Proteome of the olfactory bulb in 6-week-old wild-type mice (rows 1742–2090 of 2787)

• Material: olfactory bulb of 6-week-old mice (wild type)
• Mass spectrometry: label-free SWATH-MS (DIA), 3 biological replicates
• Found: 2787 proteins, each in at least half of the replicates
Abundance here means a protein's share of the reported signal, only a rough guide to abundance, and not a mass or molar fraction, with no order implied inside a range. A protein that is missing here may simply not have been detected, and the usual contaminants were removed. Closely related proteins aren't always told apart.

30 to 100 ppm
{"gene": "Abcb7", "name": "Iron-sulfur clusters transporter ABCB7, mitochondrial"}
{"gene": "Abcd3", "name": "ATP-binding cassette sub-family D member 3"}
{"gene": "Abhd16a", "name": "Phosphatidylserine lipase ABHD16A"}
{"gene": "Abhd6", "name": "Monoacylglycerol lipase ABHD6"}
{"gene": "Abl2", "name": "Tyrosine-protein kinase (EC 2.7.10.2)"}
{"gene": "Acaca", "name": "Acetyl-CoA carboxylase 1"}
{"gene": "Acot1", "name": "Acyl-coenzyme A thioesterase 1"}
{"gene": "Acot11", "name": "Acyl-coenzyme A thioesterase 11"}
{"gene": "Acss2", "name": "Propionate--CoA ligase (EC 6.2.1.17)"}
{"gene": "Acy1", "name": "N-acyl-L-amino-acid amidohydrolase (EC 3.5.1.14)"}
{"gene": "Adam22", "name": "Disintegrin and metalloproteinase domain-containing protein 22"}
{"gene": "Adss1", "name": "Adenylosuccinate synthetase isozyme 1"}
{"gene": "Agfg1", "name": "Arf-GAP domain and FG repeat-containing protein 1"}
{"gene": "Aimp2", "name": "Aminoacyl tRNA synthase complex-interacting multifunctional protein 2"}
{"gene": "Akap9", "name": "A-kinase anchor protein 9"}
{"gene": "Akr1e2", "name": "1,5-anhydro-D-fructose reductase"}
{"gene": "Alcam", "name": "Activated leukocyte cell adhesion molecule (CD166 antigen)"}
{"gene": "Anks1", "name": "Ankyrin repeat and SAM domain containing 1"}
{"gene": "Anpep", "name": "Aminopeptidase N"}
{"gene": "Apip", "name": "Methylthioribulose-1-phosphate dehydratase"}
{"gene": "Apoa4", "name": "Apolipoprotein A-IV"}
{"gene": "App", "name": "Amyloid-beta A4 protein"}
{"gene": "Appl2", "name": "DCC-interacting protein 13-beta"}
{"gene": "Arfip1", "name": "Arfaptin-1"}
{"gene": "Arfip2", "name": "Arfaptin-2"}
{"gene": "Arhgap35", "name": "Rho GTPase-activating protein 35"}
{"gene": "Arhgap44", "name": "Rho GTPase-activating protein 44"}
{"gene": "Arhgdib", "name": "Rho GDP-dissociation inhibitor 2"}
{"gene": "Arhgef11", "name": "Rho guanine nucleotide exchange factor (GEF) 11"}
{"gene": "Armc8", "name": "Armadillo repeat-containing protein 8"}
{"gene": "Atcay", "name": "Caytaxin"}
{"gene": "Atg7", "name": "Ubiquitin-like modifier-activating enzyme ATG7 (Autophagy-related protein 7)"}
{"gene": "Atpaf1", "name": "ATP synthase mitochondrial F1 complex assembly factor 1"}
{"gene": "Avl9", "name": "Late secretory pathway protein AVL9 homolog"}
{"gene": "Bola1", "name": "BolA-like protein 1"}
{"gene": "Bpgm", "name": "Bisphosphoglycerate mutase"}
{"gene": "Bpnt1", "name": "3'(2'),5'-bisphosphate nucleotidase 1"}
{"gene": "Brox", "name": "BRO1 domain-containing protein BROX"}
{"gene": "Cacnb3", "name": "Calcium channel voltage-dependent subunit beta 3 (Voltage-dependent L-type calcium channel subunit beta-3)"}
{"gene": "Cadm3", "name": "Cell adhesion molecule 3"}
{"gene": "Calb1", "name": "Calbindin"}
{"gene": "Calcoco1", "name": "Calcium-binding and coiled-coil domain-containing protein 1"}
{"gene": "Cald1", "name": "Caldesmon 1"}
{"gene": "Camk1d", "name": "Calcium/calmodulin-dependent protein kinase type 1D"}
{"gene": "Cbx5", "name": "Chromobox protein homolog 5"}
{"gene": "Cdc42bpb", "name": "Serine/threonine-protein kinase MRCK beta"}
{"gene": "Cdh13", "name": "Cadherin-13"}
{"gene": "Cdh2", "name": "Cadherin-2 (Neural cadherin)"}
{"gene": "Cds2", "name": "Phosphatidate cytidylyltransferase 2"}
{"gene": "Cetn2", "name": "Centrin-2"}
{"gene": "Chgb", "name": "Secretogranin-1"}
{"gene": "Chm", "name": "Rab proteins geranylgeranyltransferase component A"}
{"gene": "Chordc1", "name": "Cysteine and histidine-rich domain-containing protein 1"}
{"gene": "Ckap4", "name": "Cytoskeleton-associated protein 4"}
{"gene": "Clgn", "name": "Calmegin"}
{"gene": "Clns1a", "name": "Chloride channel, nucleotide sensitive 1A (Chloride conductance regulatory protein ICln) (Methylosome subunit pICln)"}
{"gene": "Clstn1", "name": "Calsyntenin-1"}
{"gene": "Clu", "name": "Clusterin"}
{"gene": "Cnpy2", "name": "Protein canopy homolog 2"}
{"gene": "Coasy", "name": "Bifunctional coenzyme A synthase"}
{"gene": "Col1a1", "name": "Collagen alpha-1(I) chain"}
{"gene": "Col6a1", "name": "Collagen alpha-1(VI) chain"}
{"gene": "Commd9", "name": "COMM domain-containing protein 9"}
{"gene": "Comt", "name": "Catechol O-methyltransferase"}
{"gene": "Comtd1", "name": "Catechol O-methyltransferase domain-containing protein 1"}
{"gene": "Coq6", "name": "Ubiquinone biosynthesis monooxygenase COQ6, mitochondrial"}
{"gene": "Coro1b", "name": "Coronin-1B"}
{"gene": "Coro2b", "name": "Coronin-2B"}
{"gene": "Cpox", "name": "Oxygen-dependent coproporphyrinogen-III oxidase, mitochondrial"}
{"gene": "Cracdl", "name": "Capping protein-inhibiting regulator of actin-like"}
{"gene": "Crk", "name": "Adapter molecule crk"}
{"gene": "Csdc2", "name": "Cold shock domain-containing protein C2"}
{"gene": "Csnk2a2", "name": "Casein kinase II subunit alpha'"}
{"gene": "Ctnnbl1", "name": "Beta-catenin-like protein 1"}
{"gene": "Cul4b", "name": "Cullin-4B"}
{"gene": "Cxadr", "name": "Coxsackievirus and adenovirus receptor homolog"}
{"gene": "Cyp46a1", "name": "Cholesterol 24-hydroxylase"}
{"gene": "Cyth2", "name": "Cytohesin-2"}
{"gene": "Czib", "name": "CXXC motif containing zinc binding protein"}
{"gene": "Dab2ip", "name": "Disabled homolog 2-interacting protein"}
{"gene": "Dctn6", "name": "Dynactin subunit 6"}
{"gene": "Dek", "name": "Protein DEK"}
{"gene": "Dgkg", "name": "Diacylglycerol kinase (DAG kinase) (EC 2.7.1.107)"}
{"gene": "Dgkz", "name": "Diacylglycerol kinase (DAG kinase) (EC 2.7.1.107)"}
{"gene": "Dhodh", "name": "Dihydroorotate dehydrogenase (quinone), mitochondrial"}
{"gene": "Dhps", "name": "Deoxyhypusine synthase"}
{"gene": "Dip2c", "name": "Disco-interacting protein 2 homolog C"}
{"gene": "Diras2", "name": "GTP-binding protein Di-Ras2"}
{"gene": "Dlgap4", "name": "Disks large-associated protein 4 (Dlgap4 protein)"}
{"gene": "Dmd", "name": "Dystrophin"}
{"gene": "Dnajb11", "name": "DnaJ homolog subfamily B member 11"}
{"gene": "Dnajb6", "name": "DnaJ homolog subfamily B member 6"}
{"gene": "Dpp10", "name": "Inactive dipeptidyl peptidase 10"}
{"gene": "Drap1", "name": "Dr1-associated corepressor"}
{"gene": "Dtna", "name": "Dystrobrevin"}
{"gene": "Dynlt1a", "name": "Dynein light chain Tctex-type 1A"}
{"gene": "Eci2", "name": "Enoyl-CoA delta isomerase 2"}
{"gene": "Ecpas", "name": "Proteasome adapter and scaffold protein ECM29"}
{"gene": "Edc4", "name": "Enhancer of mRNA-decapping protein 4"}
{"gene": "Eif3k", "name": "Eukaryotic translation initiation factor 3 subunit K"}
{"gene": "Eif3m", "name": "Eukaryotic translation initiation factor 3 subunit M"}
{"gene": "Eif4g3", "name": "Eukaryotic translation initiation factor 4 gamma 3"}
{"gene": "Eif6", "name": "Eukaryotic translation initiation factor 6"}
{"gene": "Eipr1", "name": "EARP and GARP complex-interacting protein 1"}
{"gene": "Emc2", "name": "ER membrane protein complex subunit 2"}
{"gene": "Emc8", "name": "ER membrane protein complex subunit 8"}
{"gene": "Enah", "name": "Protein enabled homolog"}
{"gene": "Endog", "name": "Endonuclease G, mitochondrial"}
{"gene": "Ensa", "name": "Alpha-endosulfine"}
{"gene": "Eps15", "name": "Epidermal growth factor receptor substrate 15"}
{"gene": "Erc2", "name": "ERC protein 2"}
{"gene": "Eri3", "name": "ERI1 exoribonuclease 3"}
{"gene": "Ermn", "name": "Ermin"}
{"gene": "Erp44", "name": "Endoplasmic reticulum resident protein 44"}
{"gene": "Esyt1", "name": "Extended synaptotagmin-1"}
{"gene": "Ethe1", "name": "Persulfide dioxygenase ETHE1, mitochondrial"}
{"gene": "Exoc4", "name": "Exocyst complex component 4"}
{"gene": "Faah", "name": "Fatty-acid amide hydrolase 1"}
{"gene": "Faf2", "name": "FAS-associated factor 2"}
{"gene": "Fam162a", "name": "Protein FAM162A"}
{"gene": "Farsa", "name": "Phenylalanine--tRNA ligase alpha subunit"}
{"gene": "Farsb", "name": "Phenylalanine--tRNA ligase beta subunit"}
{"gene": "Fbxo22", "name": "F-box only protein 22"}
{"gene": "Fermt2", "name": "Fermitin family homolog 2"}
{"gene": "Fgf1", "name": "Fibroblast growth factor 1"}
{"gene": "Fhl1", "name": "Four and a half LIM domains protein 1"}
{"gene": "Fkbp8", "name": "Peptidyl-prolyl cis-trans isomerase FKBP8"}
{"gene": "Flot2", "name": "Flotillin-2"}
{"gene": "Fnbp1", "name": "Formin-binding protein 1"}
{"gene": "Gabrb2", "name": "Gamma-aminobutyric acid receptor subunit beta-2"}
{"gene": "Gabrg2", "name": "Gamma-aminobutyric acid receptor subunit gamma-2"}
{"gene": "Gak", "name": "Cyclin-G-associated kinase"}
{"gene": "Gbe1", "name": "1,4-alpha-glucan branching enzyme (EC 2.4.1.18)"}
{"gene": "Gdpd1", "name": "Lysophospholipase D GDPD1"}
{"gene": "Gfm1", "name": "Elongation factor G, mitochondrial"}
{"gene": "Gid8", "name": "Glucose-induced degradation protein 8 homolog"}
{"gene": "Gigyf2", "name": "GRB10-interacting GYF protein 2"}
{"gene": "Gldc", "name": "Glycine dehydrogenase (decarboxylating), mitochondrial"}
{"gene": "Gltp", "name": "Glycolipid transfer protein"}
{"gene": "Glyatl3", "name": "Glycine-N-acyltransferase-like protein 3"}
{"gene": "Gnai3", "name": "Guanine nucleotide-binding protein G(i) subunit alpha-3"}
{"gene": "Golga2", "name": "Golgin subfamily A member 2"}
{"gene": "Grpel1", "name": "GrpE protein homolog 1, mitochondrial"}
{"gene": "Gstm7", "name": "Glutathione S-transferase Mu 7"}
{"gene": "H1-5", "name": "Histone H1.5"}
{"gene": "Hacd3", "name": "Very-long-chain (3R)-3-hydroxyacyl-CoA dehydratase 3"}
{"gene": "Hccs", "name": "Holocytochrome c-type synthase"}
{"gene": "Hdhd3", "name": "Haloacid dehalogenase-like hydrolase domain-containing protein 3"}
{"gene": "Hectd4", "name": "HECT domain E3 ubiquitin protein ligase 4"}
{"gene": "Hepacam", "name": "Hepatic and glial cell adhesion molecule"}
{"gene": "Hmgcs1", "name": "Hydroxymethylglutaryl-CoA synthase, cytoplasmic"}
{"gene": "Hnmt", "name": "Histamine N-methyltransferase"}
{"gene": "Hnrnpul1", "name": "Heterogeneous nuclear ribonucleoprotein U-like protein 1"}
{"gene": "Homer2", "name": "Homer protein homolog 2"}
{"gene": "Hook3", "name": "Protein Hook homolog 3"}
{"gene": "Hpca", "name": "Neuron-specific calcium-binding protein hippocalcin"}
{"gene": "Hsdl2", "name": "Hydroxysteroid dehydrogenase-like protein 2"}
{"gene": "Htt", "name": "Huntingtin"}
{"gene": "Ilk", "name": "Scaffold protein ILK"}
{"gene": "Ipo4", "name": "Importin-4"}
{"gene": "Ipo9", "name": "Importin-9"}
{"gene": "Irgq", "name": "Immunity-related GTPase family Q protein"}
{"gene": "Iscu", "name": "Iron-sulfur cluster assembly enzyme ISCU"}
{"gene": "Itga6", "name": "Integrin alpha-6"}
{"gene": "Kctd16", "name": "BTB/POZ domain-containing protein KCTD16"}
{"gene": "Kifap3", "name": "Kinesin-associated protein 3"}
{"gene": "Kng1", "name": "Kininogen-1"}
{"gene": "L2hgdh", "name": "L-2-hydroxyglutarate dehydrogenase, mitochondrial"}
{"gene": "Lars1", "name": "Leucine--tRNA ligase, cytoplasmic"}
{"gene": "Limch1", "name": "LIM and calponin homology domains-containing protein 1"}
{"gene": "Lrrc57", "name": "Leucine rich repeat containing 57 (Leucine-rich repeat-containing protein 57)"}
{"gene": "Lsamp", "name": "Limbic system-associated membrane protein"}
{"gene": "Luc7l", "name": "Putative RNA-binding protein Luc7-like 1"}
{"gene": "Lyst", "name": "Lysosomal-trafficking regulator"}
{"gene": "M6pr", "name": "Cation-dependent mannose-6-phosphate receptor"}
{"gene": "Macrod1", "name": "ADP-ribose glycohydrolase MACROD1"}
{"gene": "Manf", "name": "Armet protein (Mesencephalic astrocyte-derived neurotrophic factor)"}
{"gene": "Map2k2", "name": "Dual-specificity mitogen-activated protein kinase kinase 2 (Mitogen-activated protein kinase kinase 2)"}
{"gene": "Mecp2", "name": "Methyl-CpG-binding protein 2"}
{"gene": "Metap2", "name": "Methionine aminopeptidase 2 (MAP 2) (MetAP 2) (EC 3.4.11.18) (Initiation factor 2-associated 67 kDa glycoprotein) (Peptidase M) (p67) (p67eIF2)"}
{"gene": "Mlc1", "name": "Membrane protein MLC1"}
{"gene": "Mras", "name": "Ras-related protein M-Ras"}
{"gene": "Mri1", "name": "Methylthioribose-1-phosphate isomerase"}
{"gene": "Mrpl21", "name": "Large ribosomal subunit protein bL21m"}
{"gene": "Mrps23", "name": "Small ribosomal subunit protein mS23"}
{"gene": "Mrps26", "name": "Small ribosomal subunit protein mS26"}
{"gene": "Mtco1", "name": "Cytochrome c oxidase subunit 1"}
{"gene": "Mtmr7", "name": "Phosphatidylinositol-3-phosphate phosphatase MTMR7"}
{"gene": "Mtmr9", "name": "Myotubularin-related protein 9"}
{"gene": "Ndel1", "name": "Nuclear distribution protein nudE-like 1"}
{"gene": "Ndufaf2", "name": "NADH dehydrogenase [ubiquinone] 1 alpha subcomplex assembly factor 2"}
{"gene": "Nmt1", "name": "Glycylpeptide N-tetradecanoyltransferase 1"}
{"gene": "Nos1", "name": "Nitric oxide synthase (EC 1.14.13.39)"}
{"gene": "Nploc4", "name": "Nuclear protein localization protein 4 homolog"}
{"gene": "Nudt11", "name": "Diphosphoinositol polyphosphate phosphohydrolase 3-beta"}
{"gene": "Nudt16", "name": "U8 snoRNA-decapping enzyme"}
{"gene": "Nup93", "name": "Nuclear pore complex protein Nup93"}
{"gene": "Ogn", "name": "Mimecan"}
{"gene": "Omg", "name": "Oligodendrocyte-myelin glycoprotein"}
{"gene": "Osbpl1a", "name": "Oxysterol-binding protein-related protein 1"}
{"gene": "Osbpl2", "name": "Oxysterol-binding protein-related protein 2"}
{"gene": "Pacs2", "name": "Phosphofurin acidic cluster sorting protein 2"}
{"gene": "Paip1", "name": "Polyadenylate-binding protein-interacting protein 1"}
{"gene": "Pbdc1", "name": "Protein PBDC1"}
{"gene": "Pcnp", "name": "PEST proteolytic signal-containing nuclear protein"}
{"gene": "Pcyt2", "name": "Ethanolamine-phosphate cytidylyltransferase"}
{"gene": "Pdcd10", "name": "Programmed cell death protein 10"}
{"gene": "Pdk1", "name": "[Pyruvate dehydrogenase (acetyl-transferring)] kinase isozyme 1, mitochondrial"}
{"gene": "Pdk3", "name": "[Pyruvate dehydrogenase (acetyl-transferring)] kinase isozyme 3, mitochondrial"}
{"gene": "Pdpr", "name": "Pyruvate dehydrogenase phosphatase regulatory subunit, mitochondrial"}
{"gene": "Pfdn4", "name": "Prefoldin subunit 4"}
{"gene": "Pik3r4", "name": "Phosphoinositide 3-kinase regulatory subunit 4"}
{"gene": "Pip4k2c", "name": "Phosphatidylinositol 5-phosphate 4-kinase type-2 gamma"}
{"gene": "Plch2", "name": "1-phosphatidylinositol 4,5-bisphosphate phosphodiesterase eta-2"}
{"gene": "Plg", "name": "Plasminogen"}
{"gene": "Plin3", "name": "Perilipin-3"}
{"gene": "Plppr4", "name": "Phospholipid phosphatase-related protein type 4"}
{"gene": "Pls1", "name": "Plastin-1"}
{"gene": "Plxnb1", "name": "Plexin-B1"}
{"gene": "Pmm2", "name": "Phosphomannomutase 2"}
{"gene": "Pmpcb", "name": "Mitochondrial-processing peptidase subunit beta"}
{"gene": "Pnpo", "name": "Pyridoxine-5'-phosphate oxidase"}
{"gene": "Poldip2", "name": "Polymerase delta-interacting protein 2"}
{"gene": "Ppp1r12b", "name": "Protein phosphatase 1 regulatory subunit 12B"}
{"gene": "Ppp1r1a", "name": "Protein phosphatase 1 regulatory subunit 1A"}
{"gene": "Ppp1r21", "name": "Protein phosphatase 1 regulatory subunit 21"}
{"gene": "Ppp1r9a", "name": "Neurabin I (Neural tissue-specific F-actin binding protein) (Protein phosphatase 1, regulatory subunit 9A)"}
{"gene": "Ppp6r2", "name": "Serine/threonine-protein phosphatase 6 regulatory subunit 2"}
{"gene": "Ppp6r3", "name": "Serine/threonine-protein phosphatase 6 regulatory subunit 3"}
{"gene": "Pptc7", "name": "Protein phosphatase PTC7 homolog"}
{"gene": "Praf2", "name": "PRA1 family protein 2"}
{"gene": "Prmt5", "name": "Protein arginine N-methyltransferase 5 (EC 2.1.1.-)"}
{"gene": "Psmf1", "name": "Proteasome inhibitor PI31 subunit"}
{"gene": "Ptcd3", "name": "Small ribosomal subunit protein mS39"}
{"gene": "Ptgds", "name": "Prostaglandin-H2 D-isomerase"}
{"gene": "Ptprd", "name": "Protein-tyrosine-phosphatase (EC 3.1.3.48)"}
{"gene": "Ptprn", "name": "Protein tyrosine phosphatase receptor type N (Receptor-type tyrosine-protein phosphatase-like N)"}
{"gene": "Qars", "name": "Glutaminyl-tRNA synthetase (EC 6.1.1.18)"}
{"gene": "Rabgap1", "name": "Rab GTPase-activating protein 1"}
{"gene": "Rabgef1", "name": "Rab5 GDP/GTP exchange factor"}
{"gene": "Rangap1", "name": "Ran GTPase-activating protein 1"}
{"gene": "Rasa1", "name": "RAS p21 protein activator 1"}
{"gene": "Rbbp4", "name": "Histone-binding protein RBBP4"}
{"gene": "Rbm25", "name": "RNA-binding protein 25"}
{"gene": "Rcc2", "name": "Protein RCC2"}
{"gene": "Rexo2", "name": "Oligoribonuclease, mitochondrial"}
{"gene": "Rin1", "name": "Ras and Rab interactor 1"}
{"gene": "Rlbp1", "name": "Retinaldehyde-binding protein 1"}
{"gene": "Rmdn1", "name": "Regulator of microtubule dynamics protein 1"}
{"gene": "Rnps1", "name": "RNA-binding protein with serine-rich domain 1"}
{"gene": "RO60", "name": "RNA-binding protein Ro60"}
{"gene": "Rock2", "name": "Rho-associated protein kinase (EC 2.7.11.1)"}
{"gene": "Rpl10", "name": "60S ribosomal protein L10 (Ribosomal protein 10)"}
{"gene": "Rpl10a", "name": "Ribosomal protein"}
{"gene": "Rpl18", "name": "Large ribosomal subunit protein eL18"}
{"gene": "Rpl23a", "name": "Large ribosomal subunit protein uL23"}
{"gene": "Rpl26", "name": "60S ribosomal protein L26"}
{"gene": "Rpl5", "name": "Large ribosomal subunit protein uL18"}
{"gene": "Rpl6", "name": "Large ribosomal subunit protein eL6"}
{"gene": "Rpl8", "name": "Large ribosomal subunit protein uL2"}
{"gene": "Rps10", "name": "Small ribosomal subunit protein eS10"}
{"gene": "Rps13", "name": "Small ribosomal subunit protein uS15"}
{"gene": "Rraga", "name": "Ras-related GTP-binding protein A"}
{"gene": "Rsu1", "name": "Ras suppressor protein 1"}
{"gene": "Rufy3", "name": "Protein RUFY3"}
{"gene": "S100a16", "name": "Protein S100-A16"}
{"gene": "Sbf1", "name": "Myotubularin-related protein 5"}
{"gene": "Sdhc", "name": "Succinate dehydrogenase cytochrome b560 subunit, mitochondrial"}
{"gene": "Sec13", "name": "Protein SEC13 homolog"}
{"gene": "Sec23b", "name": "Protein transport protein Sec23B"}
{"gene": "Septin5", "name": "Septin-5"}
{"gene": "Serpinb1a", "name": "Leukocyte elastase inhibitor A"}
{"gene": "Serpinc1", "name": "Antithrombin-III"}
{"gene": "Sh3gl1", "name": "Endophilin-A2"}
{"gene": "Sh3glb2", "name": "Endophilin-B2"}
{"gene": "Shank2", "name": "SH3 and multiple ankyrin repeat domains protein 2"}
{"gene": "Slc1a4", "name": "Neutral amino acid transporter A"}
{"gene": "Slc25a23", "name": "Mitochondrial adenyl nucleotide antiporter SLC25A23"}
{"gene": "Slc25a25", "name": "Mitochondrial adenyl nucleotide antiporter SLC25A25"}
{"gene": "Slc2a1", "name": "Solute carrier family 2, facilitated glucose transporter member 1"}
{"gene": "Slc2a3", "name": "Solute carrier family 2, facilitated glucose transporter member 3"}
{"gene": "Slc44a1", "name": "Choline transporter-like protein 1"}
{"gene": "Snph", "name": "Syntaphilin"}
{"gene": "Snta1", "name": "Alpha-1-syntrophin"}
{"gene": "Snx4", "name": "Sorting nexin-4"}
{"gene": "Sorcs2", "name": "VPS10 domain-containing receptor SorCS2"}
{"gene": "Sord", "name": "Sorbitol dehydrogenase"}
{"gene": "Src", "name": "Proto-oncogene tyrosine-protein kinase Src"}
{"gene": "Srgap3", "name": "SLIT-ROBO Rho GTPase-activating protein 3"}
{"gene": "Srp54", "name": "Signal recognition particle subunit SRP54"}
{"gene": "Srp72", "name": "Signal recognition particle subunit SRP72"}
{"gene": "Srsf11", "name": "Serine and arginine-rich-splicing factor 11"}
{"gene": "Srsf5", "name": "Serine/arginine-rich-splicing factor 5"}
{"gene": "Ssr4", "name": "Signal sequence receptor subunit delta (Translocon-associated protein subunit delta)"}
{"gene": "Ssrp1", "name": "FACT complex subunit SSRP1"}
{"gene": "Stat5b", "name": "Signal transducer and activator of transcription 5B"}
{"gene": "Strn4", "name": "Striatin-4"}
{"gene": "Stxbp5l", "name": "Syntaxin-binding protein 5-like"}
{"gene": "Tbca", "name": "Tubulin-specific chaperone A"}
{"gene": "Tbcb", "name": "Tubulin-folding cofactor B"}
{"gene": "Tbcel", "name": "Tubulin-specific chaperone cofactor E-like protein"}
{"gene": "Tdrkh", "name": "Tudor and KH domain-containing protein"}
{"gene": "Tecr", "name": "Very-long-chain enoyl-CoA reductase"}
{"gene": "Tgm2", "name": "Protein-glutamine gamma-glutamyltransferase 2"}
{"gene": "Thumpd1", "name": "THUMP domain-containing protein 1"}
{"gene": "Tiam1", "name": "T-lymphoma invasion and metastasis-inducing protein 1"}
{"gene": "Timm10b", "name": "Mitochondrial import inner membrane translocase subunit Tim10 B"}
{"gene": "Tjp2", "name": "Tight junction protein ZO-2"}
{"gene": "Tkfc", "name": "Triokinase/FMN cyclase"}
{"gene": "Tnpo2", "name": "Transportin-2"}
{"gene": "Tpd52l2", "name": "Tumor protein D54"}
{"gene": "Tpm3", "name": "Tropomyosin alpha-3 chain"}
{"gene": "Tppp3", "name": "Tubulin polymerization-promoting protein family member 3"}
{"gene": "Tprg1l", "name": "Tumor protein p63-regulated gene 1-like protein"}
{"gene": "Trappc10", "name": "Trafficking protein particle complex subunit 10"}
{"gene": "Tsfm", "name": "Elongation factor Ts, mitochondrial"}
{"gene": "Ttc39c", "name": "Tetratricopeptide repeat protein 39C"}
{"gene": "Txndc12", "name": "Thioredoxin domain-containing protein 12"}
{"gene": "U2af1", "name": "Splicing factor U2AF 35 kDa subunit"}
{"gene": "Uap1l1", "name": "UDP-N-acetylhexosamine pyrophosphorylase-like protein 1"}
{"gene": "Uba5", "name": "Ubiquitin-like modifier-activating enzyme 5"}
{"gene": "Ubac1", "name": "Ubiquitin-associated domain-containing protein 1"}
{"gene": "Ubap2l", "name": "Ubiquitin-associated protein 2-like"}
{"gene": "Ubl4a", "name": "Ubiquitin-like protein 4A"}
{"gene": "Ubqln4", "name": "Ubiquilin-4"}
{"gene": "Ubxn1", "name": "UBX domain-containing protein 1"}
{"gene": "Ubxn7", "name": "UBX domain-containing protein 7"}
{"gene": "Ugdh", "name": "UDP-glucose 6-dehydrogenase"}
{"gene": "Uqcc1", "name": "Ubiquinol-cytochrome-c reductase complex assembly factor 1"}
{"gene": "Urod", "name": "Uroporphyrinogen decarboxylase"}
{"gene": "Uros", "name": "Uroporphyrinogen-III synthase"}
{"gene": "Uso1", "name": "General vesicular transport factor p115"}
{"gene": "Usp11", "name": "Ubiquitin carboxyl-terminal hydrolase 11"}
{"gene": "Usp15", "name": "Ubiquitin carboxyl-terminal hydrolase 15"}
{"gene": "Usp4", "name": "Ubiquitin carboxyl-terminal hydrolase (EC 3.4.19.12)"}
{"gene": "Vps16", "name": "Vacuolar protein sorting-associated protein 16 homolog"}
{"gene": "Vps18", "name": "Vacuolar protein sorting-associated protein 18 homolog"}
{"gene": "Vps26a", "name": "Vacuolar protein sorting-associated protein 26A"}
{"gene": "Vps29", "name": "Vacuolar protein sorting-associated protein 29 (Vesicle protein sorting 29)"}
{"gene": "Vps36", "name": "Vacuolar protein-sorting-associated protein 36"}
{"gene": "Vps51", "name": "Vacuolar protein sorting-associated protein 51 homolog"}
{"gene": "Vwf", "name": "von Willebrand factor"}
{"gene": "Wasf3", "name": "Actin-binding protein WASF3"}
{"gene": "Wdr82", "name": "WD repeat-containing protein 82"}
{"gene": "Wipf3", "name": "WAS/WASL-interacting protein family member 3"}
{"gene": "Xpot", "name": "Exportin-T (Exportin(tRNA)) (tRNA exportin)"}
{"gene": "Zbed5", "name": "SCAN domain containing 3 (Zinc finger, BED type-containing 5)"}
{"gene": "Zfp326", "name": "Zinc finger protein 326"}
{"gene": "Znf207", "name": "BUB3-interacting and GLEBS motif-containing protein ZNF207"}